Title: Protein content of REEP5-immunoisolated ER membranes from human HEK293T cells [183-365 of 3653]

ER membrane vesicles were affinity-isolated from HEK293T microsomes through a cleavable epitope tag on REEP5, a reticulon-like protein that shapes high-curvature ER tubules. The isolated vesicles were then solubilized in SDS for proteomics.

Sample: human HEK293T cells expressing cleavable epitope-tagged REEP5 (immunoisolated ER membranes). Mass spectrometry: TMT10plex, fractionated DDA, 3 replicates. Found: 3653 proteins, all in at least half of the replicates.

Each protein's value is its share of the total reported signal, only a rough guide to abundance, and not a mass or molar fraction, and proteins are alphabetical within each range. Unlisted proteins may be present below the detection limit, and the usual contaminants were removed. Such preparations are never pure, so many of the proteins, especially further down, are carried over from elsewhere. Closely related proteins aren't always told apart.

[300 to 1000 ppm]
gene,protein,usual location
ABCD3,ATP-binding cassette sub-family D member 3,peroxisome
ABHD12,Lysophosphatidylserine lipase ABHD12,endoplasmic reticulum
ACSL4,Long-chain-fatty-acid--CoA ligase 4,mitochondrion and peroxisome
ADAM17,Disintegrin and metalloproteinase domain-containing protein 17,cell membrane
AGPAT3,1-acyl-sn-glycerol-3-phosphate acyltransferase gamma,endoplasmic reticulum and nucleus
AGPAT4,1-acyl-sn-glycerol-3-phosphate acyltransferase delta,endoplasmic reticulum
AGPS,"Alkyldihydroxyacetonephosphate synthase, peroxisomal",peroxisome
AIMP2,Aminoacyl tRNA synthase complex-interacting multifunctional protein 2,cytoplasm and cytosol
ALG11,"GDP-Man:Man(3)GlcNAc(2)-PP-Dol alpha-1,2-mannosyltransferase",endoplasmic reticulum
ALG5,Dolichyl-phosphate beta-glucosyltransferase,endoplasmic reticulum
ANKLE2,Ankyrin repeat and LEM domain-containing protein 2,endoplasmic reticulum
ARF3,ADP-ribosylation factor 3,Golgi and cytoplasm
ARF4,ADP-ribosylation factor 4,Golgi and membrane
ARF5,ADP-ribosylation factor 5,Golgi and cytoplasm
ARHGEF28,Rho guanine nucleotide exchange factor 28,cytoplasm and cell membrane
ATF6,Cyclic AMP-dependent transcription factor ATF-6 alpha,endoplasmic reticulum and Golgi
ATL1,Atlastin-1,endoplasmic reticulum and Golgi
ATP1A3,Sodium/potassium-transporting ATPase subunit alpha-3,cell membrane
ATP6AP1,V-type proton ATPase subunit S1,endoplasmic reticulum and cytoplasmic vesicle
ATP6V0D1,V-type proton ATPase subunit d 1,membrane and lysosome
ATP6V1H,V-type proton ATPase subunit H,cytoplasmic vesicle and clathrin-coated vesicle membrane
B4GAT1,"Beta-1,4-glucuronyltransferase 1",Golgi
BAG2,BAG family molecular chaperone regulator 2,
BCAP29,B-cell receptor-associated protein 29,endoplasmic reticulum
BPNT2,"Golgi-resident adenosine 3',5'-bisphosphate 3'-phosphatase",Golgi
CAD,Multifunctional protein CAD,cytoplasm and nucleus
CAND1,Cullin-associated NEDD8-dissociated protein 1,cytoplasm and nucleus
CAT,Catalase,peroxisome
CCDC134,Coiled-coil domain-containing protein 134,endoplasmic reticulum and secreted
CDK5RAP3,CDK5 regulatory subunit-associated protein 3,endoplasmic reticulum and cytoplasm
CDKAL1,Threonylcarbamoyladenosine tRNA methylthiotransferase,endoplasmic reticulum
CERS1,Ceramide synthase 1,endoplasmic reticulum
CHID1,Chitinase domain-containing protein 1,secreted and lysosome
CLGN,Calmegin,endoplasmic reticulum
CLINT1,Clathrin interactor 1,cytoplasm and perinuclear region
CLPTM1,Putative lipid scramblase CLPTM1,membrane
CLPTM1L,Lipid scramblase CLPTM1L,endoplasmic reticulum
CNPY2,Protein canopy homolog 2,endoplasmic reticulum
CNPY3,Protein canopy homolog 3,endoplasmic reticulum
COPA,Coatomer subunit alpha,cytoplasm and Golgi
COPB2,Coatomer subunit beta',cytoplasm and cytosol
CPT1A,"Carnitine O-palmitoyltransferase 1, liver isoform",mitochondrion
CYB5B,Cytochrome b5 type B,mitochondrion
CYBC1,Cytochrome b-245 chaperone 1,endoplasmic reticulum
CYP20A1,Cytochrome P450 20A1,membrane
DAD1,Dolichyl-diphosphooligosaccharide--protein glycosyltransferase subunit DAD1,endoplasmic reticulum
DDRGK1,DDRGK domain-containing protein 1,endoplasmic reticulum
DDX47,Probable ATP-dependent RNA helicase DDX47,nucleus and nucleolus
DHCR7,7-dehydrocholesterol reductase,endoplasmic reticulum
DHX30,ATP-dependent RNA helicase DHX30,cytoplasm and mitochondrion
DNAJC1,DnaJ homolog subfamily C member 1,endoplasmic reticulum and nucleus
DNAJC25,DnaJ homolog subfamily C member 25,membrane
DNAJC8,DnaJ homolog subfamily C member 8,nucleus
DSP,Desmoplakin,cell junction and desmosome
ECE1,Endothelin-converting enzyme 1,cell membrane
EMC10,ER membrane protein complex subunit 10,endoplasmic reticulum and secreted
EMC6,ER membrane protein complex subunit 6,endoplasmic reticulum
EMC7,Endoplasmic reticulum membrane protein complex subunit 7,endoplasmic reticulum
ERGIC1,Endoplasmic reticulum-Golgi intermediate compartment protein 1,endoplasmic reticulum and Golgi
ERGIC3,Endoplasmic reticulum-Golgi intermediate compartment protein 3,endoplasmic reticulum and Golgi
ERLEC1,Endoplasmic reticulum lectin 1,endoplasmic reticulum
ERMP1,Endoplasmic reticulum metallopeptidase 1,endoplasmic reticulum
EXOC6,Exocyst complex component 6,cytoplasm and perinuclear region
FAM3C,Protein FAM3C,secreted and cytoplasmic vesicle
FAR1,Fatty acyl-CoA reductase 1,peroxisome
FDFT1,Squalene synthase,endoplasmic reticulum
FKBP7,Peptidyl-prolyl cis-trans isomerase FKBP7,endoplasmic reticulum
FKBP9,Peptidyl-prolyl cis-trans isomerase FKBP9,endoplasmic reticulum
FLNA,Filamin-A,cytoplasm and cell cortex
FLNB,Filamin-B,cytoplasm and cell cortex
FNDC3A,Fibronectin type-III domain-containing protein 3A,Golgi
GALNT2,Polypeptide N-acetylgalactosaminyltransferase 2,Golgi and secreted
GBF1,Golgi-specific brefeldin A-resistance guanine nucleotide exchange factor 1,Golgi and endoplasmic reticulum
GCN1,Stalled ribosome sensor GCN1,cytoplasm
GOLGB1,Golgin subfamily B member 1,Golgi
GOLM1,Golgi membrane protein 1,Golgi
GPAA1,GPI-anchor transamidase component GPAA1,endoplasmic reticulum
GPAT3,Glycerol-3-phosphate acyltransferase 3,endoplasmic reticulum
GPX8,Probable glutathione peroxidase 8,membrane
H4C1,Histone H4,nucleus and chromosome
HCCS,Holocytochrome c-type synthase,mitochondrion and membrane
HLA-C,"HLA class I histocompatibility antigen, C alpha chain",cell membrane and endoplasmic reticulum
HNRNPA3,Heterogeneous nuclear ribonucleoprotein A3,nucleus
HNRNPK,Heterogeneous nuclear ribonucleoprotein K,cytoplasm and nucleus
HSD17B11,Estradiol 17-beta-dehydrogenase 11,endoplasmic reticulum and lipid droplet
HSPA13,Heat shock 70 kDa protein 13,microsome and endoplasmic reticulum
ILVBL,2-hydroxyacyl-CoA lyase 2,endoplasmic reticulum
LAMB1,Laminin subunit beta-1,secreted and extracellular space
LCLAT1,Lysocardiolipin acyltransferase 1,endoplasmic reticulum
LEMD2,LEM domain-containing protein 2,nucleus and cytoplasm
LPCAT1,Lysophosphatidylcholine acyltransferase 1,endoplasmic reticulum and Golgi
LPCAT2,Lysophosphatidylcholine acyltransferase 2,endoplasmic reticulum and Golgi
LSS,Lanosterol synthase,endoplasmic reticulum
MACO1,Macoilin,nucleus and cell projection
MANF,Mesencephalic astrocyte-derived neurotrophic factor,secreted and endoplasmic reticulum
MESD,LRP chaperone MESD,endoplasmic reticulum
MLEC,Malectin,endoplasmic reticulum
MOSPD2,Motile sperm domain-containing protein 2,endoplasmic reticulum
MTCL3,Microtubule cross-linking factor 3,membrane
NENF,Neudesin,secreted and extracellular space
NUP133,Nuclear pore complex protein Nup133,nucleus and nuclear pore complex
NUP205,Nuclear pore complex protein Nup205,nucleus and nuclear pore complex
NUP93,Nuclear pore complex protein Nup93,nucleus and nuclear pore complex
OSBPL8,Oxysterol-binding protein-related protein 8,endoplasmic reticulum and nucleus
P3H1,Prolyl 3-hydroxylase 1,endoplasmic reticulum and secreted
PDE3B,"cGMP-inhibited 3',5'-cyclic phosphodiesterase 3B",membrane
PDIA5,Protein disulfide-isomerase A5,endoplasmic reticulum
PDZD8,PDZ domain-containing protein 8,endoplasmic reticulum
PGRMC2,Membrane-associated progesterone receptor component 2,membrane and nucleus
PIGK,GPI-anchor transamidase,endoplasmic reticulum
PIGS,GPI-anchor transamidase component PIGS,endoplasmic reticulum
PLEC,Plectin,cytoplasm and cytoskeleton
PLOD1,"Procollagen-lysine,2-oxoglutarate 5-dioxygenase 1",rough endoplasmic reticulum membrane
PLOD2,"Procollagen-lysine,2-oxoglutarate 5-dioxygenase 2",rough endoplasmic reticulum membrane
PLOD3,Multifunctional procollagen lysine hydroxylase and glycosyltransferase LH3,rough endoplasmic reticulum and endoplasmic reticulum
POM121,Nuclear envelope pore membrane protein POM 121,nucleus and nuclear pore complex
POM121C,Nuclear envelope pore membrane protein POM 121C,nucleus and nuclear pore complex
POMK,Protein O-mannose kinase,endoplasmic reticulum
PPIC,Peptidyl-prolyl cis-trans isomerase C,cytoplasm
PRKAR2A,cAMP-dependent protein kinase type II-alpha regulatory subunit,cytoplasm and cell membrane
PSMA7,Proteasome subunit alpha type-7,cytoplasm and nucleus
PSMC3,26S proteasome regulatory subunit 6A,cytoplasm and nucleus
PSMD1,26S proteasome non-ATPase regulatory subunit 1,
PTPN2,Tyrosine-protein phosphatase non-receptor type 2,endoplasmic reticulum and nucleus
RAB11A,Ras-related protein Rab-11A,cell membrane and endosome membrane
RAB11B,Ras-related protein Rab-11B,recycling endosome membrane and cytoplasmic vesicle
RAB15,Ras-related protein Rab-15,cell membrane
RAB18,Ras-related protein Rab-18,endoplasmic reticulum and Golgi
RAB35,Ras-related protein Rab-35,cell membrane and membrane
RAB39B,Ras-related protein Rab-39B,cell membrane and cytoplasmic vesicle membrane
RAB3D,Ras-related protein Rab-3D,cell membrane
RAB4A,Ras-related protein Rab-4A,membrane and cytoplasm
RAB5B,Ras-related protein Rab-5B,cell membrane and early endosome membrane
RAB5IF,GEL complex subunit OPTI,endoplasmic reticulum and mitochondrion
RAB8A,Ras-related protein Rab-8A,cell membrane and Golgi
RAB8B,Ras-related protein Rab-8B,cell membrane and cytoplasmic vesicle
RANBP2,E3 SUMO-protein ligase RanBP2,nucleus and nuclear pore complex
RAP1A,Ras-related protein Rap-1A,cell membrane and cytoplasm
RAP1B,Ras-related protein Rap-1b,cell membrane and cytoplasm
RCN2,Reticulocalbin-2,endoplasmic reticulum
RDH14,Retinol dehydrogenase 14,
REEP4,Receptor expression-enhancing protein 4,endoplasmic reticulum
RETSAT,"All-trans-retinol 13,14-reductase",endoplasmic reticulum
RPL12,Large ribosomal subunit protein uL11,cytoplasm
RPS18,Small ribosomal subunit protein uS13,cytoplasm
RPS27A,Ubiquitin-ribosomal protein eS31 fusion protein,cytoplasm and nucleus
RTN1,Reticulon-1,endoplasmic reticulum and Golgi
RTN3,Reticulon-3,endoplasmic reticulum and Golgi
SCP2,Sterol carrier protein 2,peroxisome and cytoplasm
SEC61A1,Protein transport protein Sec61 subunit alpha isoform 1,endoplasmic reticulum
SEC61A2,Protein transport protein Sec61 subunit alpha isoform 2,endoplasmic reticulum
SEC61beta_bait,,
SLC37A4,Glucose-6-phosphate exchanger SLC37A4,endoplasmic reticulum
SLC3A2,Amino acid transporter heavy chain SLC3A2,apical cell membrane and cell membrane
SNAP29,Synaptosomal-associated protein 29,cytoplasm and Golgi
SQLE,Squalene monooxygenase,microsome membrane and endoplasmic reticulum
SRM,Spermidine synthase,
SSR1,Translocon-associated protein subunit alpha,endoplasmic reticulum
SSR4,Translocon-associated protein subunit delta,endoplasmic reticulum
STRN,Striatin,cytoplasm and membrane
TEX2,Testis-expressed protein 2,endoplasmic reticulum and nucleus
TEX264,Testis-expressed protein 264,endoplasmic reticulum and cytoplasmic vesicle
TKT,Transketolase,
TMED2,Transmembrane emp24 domain-containing protein 2,cytoplasmic vesicle membrane and cytoplasmic vesicle
TMED5,Transmembrane emp24 domain-containing protein 5,endoplasmic reticulum and Golgi
TMEM131L,Transmembrane protein 131-like,cell membrane and cytoplasm
TMEM214,Transmembrane protein 214,endoplasmic reticulum
TMEM245,Transmembrane protein 245,membrane
TMPO,"Lamina-associated polypeptide 2, isoform alpha",nucleus and chromosome
TMTC3,Protein O-mannosyl-transferase TMTC3,membrane and endoplasmic reticulum
TMX4,Thioredoxin-related transmembrane protein 4,nucleus and endoplasmic reticulum
TOR1AIP1,Torsin-1A-interacting protein 1,nucleus
TUBB6,Tubulin beta-6 chain,cytoplasm and cytoskeleton
UBAC2,Ubiquitin-associated domain-containing protein 2,endoplasmic reticulum
UBXN4,UBX domain-containing protein 4,endoplasmic reticulum and nucleus
UFSP2,Ufm1-specific protease 2,endoplasmic reticulum and cytoplasm
UGGT2,UDP-glucose:glycoprotein glucosyltransferase 2,endoplasmic reticulum
USP33,Ubiquitin carboxyl-terminal hydrolase 33,cytoplasm and perinuclear region
VDAC1,Non-selective voltage-gated ion channel VDAC1,mitochondrion and cell membrane
VMA21,Vacuolar ATPase assembly integral membrane protein VMA21,endoplasmic reticulum and cytoplasmic vesicle
WFS1,Wolframin,endoplasmic reticulum and cytoplasmic vesicle
WLS,Protein wntless homolog,Golgi and cytoplasmic vesicle membrane
YIPF4,Protein YIPF4,Golgi